== BT_1198 (LemA protein) in Bacteroides thetaiotaomicron ==

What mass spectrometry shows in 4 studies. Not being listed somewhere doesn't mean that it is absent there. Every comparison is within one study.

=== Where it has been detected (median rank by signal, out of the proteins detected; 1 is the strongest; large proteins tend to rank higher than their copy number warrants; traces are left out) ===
- cultured cells; rank 580 of 2000 (3 studies, 440 to 1000)
- cultured cells (Bacteroides thetaiotaomicron with Agathobacter rectalis); rank 1200 of 2000 (1 study)

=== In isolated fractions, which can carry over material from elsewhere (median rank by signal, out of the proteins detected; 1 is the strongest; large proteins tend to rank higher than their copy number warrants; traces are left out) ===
- cultured cells, membranes; rank 190 of 3200 (1 study)

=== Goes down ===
- whole cells of Bacteroides thetaiotaomicron VPI-5482; BT1221 (G6PDH) deletion vs wild type: 3.6× (n=6)
- whole cells of Bacteroides thetaiotaomicron VPI-5482; rokA (glucokinase) deletion vs wild type: 2.3× (n=5)
- whole cells of Bacteroides thetaiotaomicron VPI-5482; rokA deletion in ppGpp0 background vs ppGpp0 alone: 2× (n=6)